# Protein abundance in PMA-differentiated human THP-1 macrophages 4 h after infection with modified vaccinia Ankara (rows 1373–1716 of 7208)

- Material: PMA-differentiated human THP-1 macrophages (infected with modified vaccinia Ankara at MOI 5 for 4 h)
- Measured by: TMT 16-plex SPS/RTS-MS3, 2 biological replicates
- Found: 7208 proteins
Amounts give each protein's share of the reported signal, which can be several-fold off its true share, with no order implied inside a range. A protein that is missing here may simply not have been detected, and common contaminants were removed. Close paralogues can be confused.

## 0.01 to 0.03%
gene	name	matched species
AAK1	AP2-associated protein kinase 1	Homo sapiens
ACAM3000_MVA_033	Pox_I6 domain-containing protein	Vaccinia virus
ADGRE5	Adhesion G protein-coupled receptor E5	Homo sapiens
AFDN	Afadin	Homo sapiens
AFG2A	ATPase family gene 2 protein homolog A	Homo sapiens
AHSA1	Activator of 90 kDa heat shock protein ATPase homolog 1	Homo sapiens
AIP	AH receptor-interacting protein	Homo sapiens
AMPD3	AMP deaminase 3	Homo sapiens
ANKFY1	Rabankyrin-5	Homo sapiens
ANO6	Anoctamin-6	Homo sapiens
AP1B1	AP-1 complex subunit beta-1	Homo sapiens
AP4B1	AP-4 complex subunit beta-1	Homo sapiens
APMAP	Adipocyte plasma membrane-associated protein	Homo sapiens
AQR	RNA helicase aquarius	Homo sapiens
ARAP1	Arf-GAP with Rho-GAP domain, ANK repeat and PH domain-containing protein 1	Homo sapiens
ARHGAP27	Rho GTPase-activating protein 27	Homo sapiens
ARHGAP35	Rho GTPase-activating protein 35	Homo sapiens
ARID1B	AT-rich interactive domain-containing protein 1B	Homo sapiens
ARID2	AT-rich interactive domain-containing protein 2	Homo sapiens
ARL3	ADP-ribosylation factor-like protein 3	Homo sapiens
ARMT1	Damage-control phosphatase ARMT1	Homo sapiens
ARRB2	Beta-arrestin-2	Homo sapiens
ASH2L	Set1/Ash2 histone methyltransferase complex subunit ASH2	Homo sapiens
ASL	Argininosuccinate lyase	Homo sapiens
ATP13A3	Polyamine-transporting ATPase 13A3	Homo sapiens
ATP2B1	Plasma membrane calcium-transporting ATPase 1	Homo sapiens
ATP6V0A1	V-type proton ATPase 116 kDa subunit a 1	Homo sapiens
ATP6V1E1	V-type proton ATPase subunit E 1	Homo sapiens
BAG2	BAG family molecular chaperone regulator 2	Homo sapiens
BCL2L2	Bcl-2-like protein 2	Homo sapiens
BICD2	Protein bicaudal D homolog 2	Homo sapiens
BRAF	Serine/threonine-protein kinase B-raf	Homo sapiens
CARD9	Caspase recruitment domain-containing protein 9	Homo sapiens
CAST	Calpastatin	Homo sapiens
CBX3	Chromobox protein homolog 3	Homo sapiens
CBX5	Chromobox protein homolog 5	Homo sapiens
CCDC22	Coiled-coil domain-containing protein 22	Homo sapiens
CDC73	Parafibromin	Homo sapiens
CDK6	Cyclin-dependent kinase 6	Homo sapiens
CHD3	Chromodomain-helicase-DNA-binding protein 3	Homo sapiens
CHMP3	Charged multivesicular body protein 3	Homo sapiens
CHMP4A	Charged multivesicular body protein 4a	Homo sapiens
CHORDC1	Cysteine and histidine-rich domain-containing protein 1	Homo sapiens
CHUK	Inhibitor of nuclear factor kappa-B kinase subunit alpha	Homo sapiens
CLTB	Clathrin light chain B	Homo sapiens
CMPK1	UMP-CMP kinase	Homo sapiens
COG3	Conserved oligomeric Golgi complex subunit 3	Homo sapiens
COG7	Conserved oligomeric Golgi complex subunit 7	Homo sapiens
COPE	Coatomer subunit epsilon	Homo sapiens
COPG2	Coatomer subunit gamma-2	Homo sapiens
COX4I1	Cytochrome c oxidase subunit 4 isoform 1, mitochondrial	Homo sapiens
CPSF1	Cleavage and polyadenylation specificity factor subunit 1	Homo sapiens
CPSF6	Cleavage and polyadenylation specificity factor subunit 6	Homo sapiens
CREBBP	CREB-binding protein	Homo sapiens
CSNK2A1	Casein kinase II subunit alpha	Homo sapiens
CSTF3	Cleavage stimulation factor subunit 3	Homo sapiens
CTSB	Cathepsin B	Homo sapiens
CUL4A	Cullin-4A	Homo sapiens
DBT	Lipoamide acyltransferase component of branched-chain alpha-keto acid dehydrogenase complex, mitochondrial	Homo sapiens
DCPS	m7GpppX diphosphatase	Homo sapiens
DCTN4	Dynactin subunit 4	Homo sapiens
DCUN1D1	DCN1-like protein 1	Homo sapiens
DDT	D-dopachrome decarboxylase	Homo sapiens
DDX10	Probable ATP-dependent RNA helicase DDX10	Homo sapiens
DDX18	ATP-dependent RNA helicase DDX18	Homo sapiens
DDX20	Probable ATP-dependent RNA helicase DDX20	Homo sapiens
DDX24	ATP-dependent RNA helicase DDX24	Homo sapiens
DHRS7	Dehydrogenase/reductase SDR family member 7	Homo sapiens
DHX16	Pre-mRNA-splicing factor ATP-dependent RNA helicase DHX16	Homo sapiens
DICER1	Endoribonuclease Dicer	Homo sapiens
DKC1	H/ACA ribonucleoprotein complex subunit DKC1	Homo sapiens
DNAJB1	DnaJ homolog subfamily B member 1	Homo sapiens
DNAJC10	DnaJ homolog subfamily C member 10	Homo sapiens
DPP9	Dipeptidyl peptidase 9	Homo sapiens
DYNC1I2	Cytoplasmic dynein 1 intermediate chain 2	Homo sapiens
DYNLL1	Dynein light chain 1, cytoplasmic	Homo sapiens
EDEM3	ER degradation-enhancing alpha-mannosidase-like protein 3	Homo sapiens
EDF1	Endothelial differentiation-related factor 1	Homo sapiens
EFL1	Elongation factor-like GTPase 1	Homo sapiens
EIF2B4	Translation initiation factor eIF2B subunit delta	Homo sapiens
EIF3G	Eukaryotic translation initiation factor 3 subunit G	Homo sapiens
EIF4E	Eukaryotic translation initiation factor 4E	Homo sapiens
ELMO2	Engulfment and cell motility protein 2	Homo sapiens
ELP1	Elongator complex protein 1	Homo sapiens
ERMP1	Endoplasmic reticulum metallopeptidase 1	Homo sapiens
ETFDH	Electron transfer flavoprotein-ubiquinone oxidoreductase, mitochondrial	Homo sapiens
ETHE1	Persulfide dioxygenase ETHE1, mitochondrial	Homo sapiens
EXOC5	Exocyst complex component 5	Homo sapiens
EXOC6	Exocyst complex component 6	Homo sapiens
FBL	rRNA 2'-O-methyltransferase fibrillarin	Homo sapiens
FBXO30	F-box only protein 30	Homo sapiens
FDFT1	Squalene synthase	Homo sapiens
FERMT2	Fermitin family homolog 2	Homo sapiens
FGD3	FYVE, RhoGEF and PH domain-containing protein 3	Homo sapiens
FMNL2	Formin-like protein 2	Homo sapiens
FNBP1	Formin-binding protein 1	Homo sapiens
FTSJ3	pre-rRNA 2'-O-ribose RNA methyltransferase FTSJ3	Homo sapiens
GAA	Lysosomal alpha-glucosidase	Homo sapiens
GALK2	N-acetylgalactosamine kinase	Homo sapiens
GATM	Glycine amidinotransferase, mitochondrial	Homo sapiens
GGH	Gamma-glutamyl hydrolase	Homo sapiens
GLIPR2	Golgi-associated plant pathogenesis-related protein 1	Homo sapiens
GMIP	GEM-interacting protein	Homo sapiens
GNB4	Guanine nucleotide-binding protein subunit beta-4	Homo sapiens
GNPAT	Dihydroxyacetone phosphate acyltransferase	Homo sapiens
GNPDA1	Glucosamine-6-phosphate deaminase 1	Homo sapiens
GPNMB	Transmembrane glycoprotein NMB	Homo sapiens
GRHPR	Glyoxylate reductase/hydroxypyruvate reductase	Homo sapiens
GSK3A	Glycogen synthase kinase-3 alpha	Homo sapiens
GTF2F2	General transcription factor IIF subunit 2	Homo sapiens
GTF3C1	General transcription factor 3C polypeptide 1	Homo sapiens
GTPBP1	GTP-binding protein 1	Homo sapiens
GTPBP4	GTP-binding protein 4	Homo sapiens
GYG1	Glycogenin-1	Homo sapiens
GYS1	Glycogen [starch] synthase, muscle	Homo sapiens
HDAC5	Histone deacetylase 5	Homo sapiens
HGS	Hepatocyte growth factor-regulated tyrosine kinase substrate	Homo sapiens
HMBS	Porphobilinogen deaminase	Homo sapiens
HMOX1	Heme oxygenase 1	Homo sapiens
HNRNPAB	Heterogeneous nuclear ribonucleoprotein A/B	Homo sapiens
HPRT1	Hypoxanthine-guanine phosphoribosyltransferase	Homo sapiens
IFI35	Interferon-induced 35 kDa protein	Homo sapiens
IK	Protein Red	Homo sapiens
IKBIP	Inhibitor of nuclear factor kappa-B kinase-interacting protein	Homo sapiens
ILF2	Interleukin enhancer-binding factor 2	Homo sapiens
ILKAP	Integrin-linked kinase-associated serine/threonine phosphatase 2C	Homo sapiens
INTS1	Integrator complex subunit 1	Homo sapiens
INTS13	Integrator complex subunit 13	Homo sapiens
IRAK4	Interleukin-1 receptor-associated kinase 4	Homo sapiens
ITGAM	Integrin alpha-M	Homo sapiens
ITPA	Inosine triphosphate pyrophosphatase	Homo sapiens
ITPRID2	Protein ITPRID2	Homo sapiens
KCNAB2	Voltage-gated potassium channel subunit beta-2	Homo sapiens
KIF2A	Kinesin-like protein KIF2A	Homo sapiens
KPNA1	Importin subunit alpha-5	Homo sapiens
LACTB	Serine beta-lactamase-like protein LACTB, mitochondrial	Homo sapiens
LAMC1	Laminin subunit gamma-1	Homo sapiens
LARP7	La-related protein 7	Homo sapiens
LIG4	DNA ligase 4	Homo sapiens
LRBA	Lipopolysaccharide-responsive and beige-like anchor protein	Homo sapiens
LRRC47	Leucine-rich repeat-containing protein 47	Homo sapiens
LSM2	U6 snRNA-associated Sm-like protein LSm2	Homo sapiens
LYAR	Cell growth-regulating nucleolar protein	Homo sapiens
LYPLA2	Acyl-protein thioesterase 2	Homo sapiens
MAGOHB	Protein mago nashi homolog 2	Homo sapiens
MAN1A1	Mannosyl-oligosaccharide 1,2-alpha-mannosidase IA	Homo sapiens
MAP1B	Microtubule-associated protein 1B	Homo sapiens
MAP2K2	Dual specificity mitogen-activated protein kinase kinase 2	Homo sapiens
MAPK1	Mitogen-activated protein kinase 1	Homo sapiens
MAT2A	S-adenosylmethionine synthase isoform type-2	Homo sapiens
MATK	Megakaryocyte-associated tyrosine-protein kinase	Homo sapiens
MCAT	Malonyl-CoA-acyl carrier protein transacylase, mitochondrial	Homo sapiens
MECP2	Methyl-CpG-binding protein 2	Homo sapiens
MELTF	Melanotransferrin	Homo sapiens
MESD	LRP chaperone MESD	Homo sapiens
METAP1	Methionine aminopeptidase 1	Homo sapiens
MICALL1	MICAL-like protein 1	Homo sapiens
MIOS	GATOR2 complex protein MIOS	Homo sapiens
MMAA	Methylmalonic aciduria type A protein, mitochondrial	Homo sapiens
MMUT	Methylmalonyl-CoA mutase, mitochondrial	Homo sapiens
MPI	Mannose-6-phosphate isomerase	Homo sapiens
MRE11	Double-strand break repair protein MRE11	Homo sapiens
MRPL1	Large ribosomal subunit protein uL1m	Homo sapiens
MRPL19	Large ribosomal subunit protein bL19m	Homo sapiens
MRPL39	Large ribosomal subunit protein mL39	Homo sapiens
MRPS7	Small ribosomal subunit protein uS7m	Homo sapiens
MRTO4	mRNA turnover protein 4 homolog	Homo sapiens
MTA1	Metastasis-associated protein MTA1	Homo sapiens
MTR	Methionine synthase	Homo sapiens
MVA037	IActA-like proline repeat-containing protein	Vaccinia virus
MVA109L	mRNA-capping enzyme regulatory subunit	Vaccinia virus
MVA148	Putative 29.8k protein	Vaccinia virus
MVA162R	Protein A49	Vaccinia virus
MYH14	Myosin-14	Homo sapiens
MYL12B	Myosin regulatory light chain 12B	Homo sapiens
MYO1C	Unconventional myosin-Ic	Homo sapiens
NAE1	NEDD8-activating enzyme E1 regulatory subunit	Homo sapiens
NCALD	Neurocalcin-delta	Homo sapiens
NCAPG	Condensin complex subunit 3	Homo sapiens
NCBP1	Nuclear cap-binding protein subunit 1	Homo sapiens
NCKAP1L	Nck-associated protein 1-like	Homo sapiens
NCOA7	Nuclear receptor coactivator 7	Homo sapiens
NDUFV1	NADH dehydrogenase [ubiquinone] flavoprotein 1, mitochondrial	Homo sapiens
NDUFV2	NADH dehydrogenase [ubiquinone] flavoprotein 2, mitochondrial	Homo sapiens
NENF	Neudesin	Homo sapiens
NFKB1	Nuclear factor NF-kappa-B p105 subunit	Homo sapiens
NFXL1	NF-X1-type zinc finger protein NFXL1	Homo sapiens
NIFK	MKI67 FHA domain-interacting nucleolar phosphoprotein	Homo sapiens
NIPSNAP3A	Protein NipSnap homolog 3A	Homo sapiens
NKRF	NF-kappa-B-repressing factor	Homo sapiens
NOLC1	Nucleolar and coiled-body phosphoprotein 1	Homo sapiens
NOP2	28S rRNA (cytosine(4447)-C(5))-methyltransferase	Homo sapiens
NPLOC4	Nuclear protein localization protein 4 homolog	Homo sapiens
NUDT12	NAD-capped RNA hydrolase NUDT12	Homo sapiens
NUFIP2	FMR1-interacting protein NUFIP2	Homo sapiens
NUP188	Nucleoporin NUP188	Homo sapiens
NUP214	Nuclear pore complex protein Nup214	Homo sapiens
NUTF2	Nuclear transport factor 2	Homo sapiens
OGT	UDP-N-acetylglucosamine--peptide N-acetylglucosaminyltransferase 110 kDa subunit	Homo sapiens
OPG048	Ribonucleoside-diphosphate reductase small chain	Vaccinia virus
OPG112	Late protein OPG112	Vaccinia virus
PAFAH1B1	Platelet-activating factor acetylhydrolase IB subunit beta	Homo sapiens
PCBP2	Poly(rC)-binding protein 2	Homo sapiens
PCID2	PCI domain-containing protein 2	Homo sapiens
PCK2	Phosphoenolpyruvate carboxykinase [GTP], mitochondrial	Homo sapiens
PCNT	Pericentrin	Homo sapiens
PDHX	Pyruvate dehydrogenase protein X component, mitochondrial	Homo sapiens
PDLIM7	PDZ and LIM domain protein 7	Homo sapiens
PFAS	Phosphoribosylformylglycinamidine synthase	Homo sapiens
PFDN1	Prefoldin subunit 1	Homo sapiens
PFDN5	Prefoldin subunit 5	Homo sapiens
PGK2	Phosphoglycerate kinase 2	Homo sapiens
PGLS	6-phosphogluconolactonase	Homo sapiens
PGRMC2	Membrane-associated progesterone receptor component 2	Homo sapiens
PI4K2A	Phosphatidylinositol 4-kinase type 2-alpha	Homo sapiens
PIK3C2A	Phosphatidylinositol 4-phosphate 3-kinase C2 domain-containing subunit alpha	Homo sapiens
PIK3R4	Phosphoinositide 3-kinase regulatory subunit 4	Homo sapiens
PIKFYVE	1-phosphatidylinositol 3-phosphate 5-kinase	Homo sapiens
PIPSL	Putative PIP5K1A and PSMD4-like protein	Homo sapiens
PIR	Pirin	Homo sapiens
PKN1	Serine/threonine-protein kinase N1	Homo sapiens
PLEKHO2	Pleckstrin homology domain-containing family O member 2	Homo sapiens
PLXNA1	Plexin-A1	Homo sapiens
PMPCA	Mitochondrial-processing peptidase subunit alpha	Homo sapiens
PMPCB	Mitochondrial-processing peptidase subunit beta	Homo sapiens
PNPLA6	Patatin-like phospholipase domain-containing protein 6	Homo sapiens
POLR1B	DNA-directed RNA polymerase I subunit RPA2	Homo sapiens
POLR1E	DNA-directed RNA polymerase I subunit RPA49	Homo sapiens
POLR3A	DNA-directed RNA polymerase III subunit RPC1	Homo sapiens
PPM1A	Protein phosphatase 1A	Homo sapiens
PPM1G	Protein phosphatase 1G	Homo sapiens
PPP2R2A	Serine/threonine-protein phosphatase 2A 55 kDa regulatory subunit B alpha isoform	Homo sapiens
PPP2R5D	Serine/threonine-protein phosphatase 2A 56 kDa regulatory subunit delta isoform	Homo sapiens
PPP4R1	Serine/threonine-protein phosphatase 4 regulatory subunit 1	Homo sapiens
PRAG1	Inactive tyrosine-protein kinase PRAG1	Homo sapiens
PRMT3	Protein arginine N-methyltransferase 3	Homo sapiens
PRMT5	Protein arginine N-methyltransferase 5	Homo sapiens
PRPF3	U4/U6 small nuclear ribonucleoprotein Prp3	Homo sapiens
PRPF4	U4/U6 small nuclear ribonucleoprotein Prp4	Homo sapiens
PRRC2A	Protein PRRC2A	Homo sapiens
PSAT1	Phosphoserine aminotransferase	Homo sapiens
PSD3	PH and SEC7 domain-containing protein 3	Homo sapiens
PSIP1	PC4 and SFRS1-interacting protein	Homo sapiens
PSMD7	26S proteasome non-ATPase regulatory subunit 7	Homo sapiens
PTCD3	Small ribosomal subunit protein mS39	Homo sapiens
PTGES2	Prostaglandin E synthase 2	Homo sapiens
PTPN7	Tyrosine-protein phosphatase non-receptor type 7	Homo sapiens
PXN	Paxillin	Homo sapiens
QKI	KH domain-containing RNA-binding protein QKI	Homo sapiens
QRICH1	Transcriptional regulator QRICH1	Homo sapiens
RAB31	Ras-related protein Rab-31	Homo sapiens
RABGAP1	Rab GTPase-activating protein 1	Homo sapiens
RANBP6	Ran-binding protein 6	Homo sapiens
RASA1	Ras GTPase-activating protein 1	Homo sapiens
RASA2	Ras GTPase-activating protein 2	Homo sapiens
RBM12	RNA-binding protein 12	Homo sapiens
RBM39	RNA-binding protein 39	Homo sapiens
RBM47	RNA-binding protein 47	Homo sapiens
REPS1	RalBP1-associated Eps domain-containing protein 1	Homo sapiens
RHOG	Rho-related GTP-binding protein RhoG	Homo sapiens
RIPK1	Receptor-interacting serine/threonine-protein kinase 1	Homo sapiens
RMDN3	Regulator of microtubule dynamics protein 3	Homo sapiens
RNF20	E3 ubiquitin-protein ligase BRE1A	Homo sapiens
RPL10L	Ribosomal protein uL16-like	Homo sapiens
RPL19	Large ribosomal subunit protein eL19	Homo sapiens
RPL26L1	Ribosomal protein uL24-like	Homo sapiens
RPL29	Large ribosomal subunit protein eL29	Homo sapiens
RPL31	Large ribosomal subunit protein eL31	Homo sapiens
RPS24	Small ribosomal subunit protein eS24	Homo sapiens
RPS26	Small ribosomal subunit protein eS26	Homo sapiens
SAMD9L	Sterile alpha motif domain-containing protein 9-like	Homo sapiens
SBDS	Ribosome maturation protein SBDS	Homo sapiens
SBF1	Myotubularin-related protein 5	Homo sapiens
SCRIB	Protein scribble homolog	Homo sapiens
SDHB	Succinate dehydrogenase [ubiquinone] iron-sulfur subunit, mitochondrial	Homo sapiens
SEH1L	Nucleoporin SEH1	Homo sapiens
SEL1L	Protein sel-1 homolog 1	Homo sapiens
SEPTIN7	Septin-7	Homo sapiens
SETX	Probable helicase senataxin	Homo sapiens
SH3GL1	Endophilin-A2	Homo sapiens
SHTN1	Shootin-1	Homo sapiens
SKP1	S-phase kinase-associated protein 1	Homo sapiens
SMARCA5	SWI/SNF-related matrix-associated actin-dependent regulator of chromatin subfamily A member 5	Homo sapiens
SNRPA1	U2 small nuclear ribonucleoprotein A'	Homo sapiens
SNRPD2	Small nuclear ribonucleoprotein Sm D2	Homo sapiens
SP100	Nuclear autoantigen Sp-100	Homo sapiens
SQLE	Squalene monooxygenase	Homo sapiens
SRCAP	Helicase SRCAP	Homo sapiens
SRSF3	Serine/arginine-rich splicing factor 3	Homo sapiens
SRSF9	Serine/arginine-rich splicing factor 9	Homo sapiens
SSBP1	Single-stranded DNA-binding protein, mitochondrial	Homo sapiens
STAM	Signal transducing adapter molecule 1	Homo sapiens
STIM1	Stromal interaction molecule 1	Homo sapiens
STK38	Serine/threonine-protein kinase 38	Homo sapiens
STX5	Syntaxin-5	Homo sapiens
STXBP2	Syntaxin-binding protein 2	Homo sapiens
SUMF2	Inactive C-alpha-formylglycine-generating enzyme 2	Homo sapiens
TARDBP	TAR DNA-binding protein 43	Homo sapiens
TBC1D10B	TBC1 domain family member 10B	Homo sapiens
TBC1D2	TBC1 domain family member 2A	Homo sapiens
TBCD	Tubulin-specific chaperone D	Homo sapiens
TCIRG1	V-type proton ATPase 116 kDa subunit a 3	Homo sapiens
TES	Testin	Homo sapiens
TEX2	Testis-expressed protein 2	Homo sapiens
TEX264	Testis-expressed protein 264	Homo sapiens
TFG	Protein TFG	Homo sapiens
TGM2	Protein-glutamine gamma-glutamyltransferase 2	Homo sapiens
THUMPD1	THUMP domain-containing protein 1	Homo sapiens
TKFC	Triokinase/FMN cyclase	Homo sapiens
TM9SF3	Transmembrane 9 superfamily member 3	Homo sapiens
TRMT1L	tRNA (guanine(27)-N(2))-dimethyltransferase	Homo sapiens
TRNT1	CCA tRNA nucleotidyltransferase 1, mitochondrial	Homo sapiens
TSNAX	Translin-associated protein X	Homo sapiens
TTC1	Tetratricopeptide repeat protein 1	Homo sapiens
TTC13	Tetratricopeptide repeat protein 13	Homo sapiens
TXNDC17	Thioredoxin domain-containing protein 17	Homo sapiens
TXNDC5	Thioredoxin domain-containing protein 5	Homo sapiens
TXNRD1	Thioredoxin reductase 1, cytoplasmic	Homo sapiens
U2AF1	Splicing factor U2AF 35 kDa subunit	Homo sapiens
U2SURP	U2 snRNP-associated SURP motif-containing protein	Homo sapiens
UAP1L1	UDP-N-acetylhexosamine pyrophosphorylase-like protein 1	Homo sapiens
UBE2I	SUMO-conjugating enzyme UBC9	Homo sapiens
UBE2O	(E3-independent) E2 ubiquitin-conjugating enzyme	Homo sapiens
UBE4A	Ubiquitin conjugation factor E4 A	Homo sapiens
UFC1	Ubiquitin-fold modifier-conjugating enzyme 1	Homo sapiens
UPF2	Regulator of nonsense transcripts 2	Homo sapiens
USP4	Ubiquitin carboxyl-terminal hydrolase 4	Homo sapiens
USP5	Ubiquitin carboxyl-terminal hydrolase 5	Homo sapiens
UTP14A	U3 small nucleolar RNA-associated protein 14 homolog A	Homo sapiens
VWA8	von Willebrand factor A domain-containing protein 8	Homo sapiens
WASF2	Actin-binding protein WASF2	Homo sapiens
WASHC2A	WASH complex subunit 2A	Homo sapiens
WDR33	pre-mRNA 3' end processing protein WDR33	Homo sapiens
WDR36	WD repeat-containing protein 36	Homo sapiens
XPO4	Exportin-4	Homo sapiens
YLPM1	YLP motif-containing protein 1	Homo sapiens
YTHDC2	3'-5' RNA helicase YTHDC2	Homo sapiens
YWHAB	14-3-3 protein beta/alpha	Homo sapiens
ZC3H11A	Zinc finger CCCH domain-containing protein 11A	Homo sapiens
ZC3H4	Zinc finger CCCH domain-containing protein 4	Homo sapiens
ZC3HAV1	Zinc finger CCCH-type antiviral protein 1	Homo sapiens
ZEB2	Zinc finger E-box-binding homeobox 2	Homo sapiens
ZFYVE16	Zinc finger FYVE domain-containing protein 16	Homo sapiens
ZNF622	Cytoplasmic 60S subunit biogenesis factor ZNF622	Homo sapiens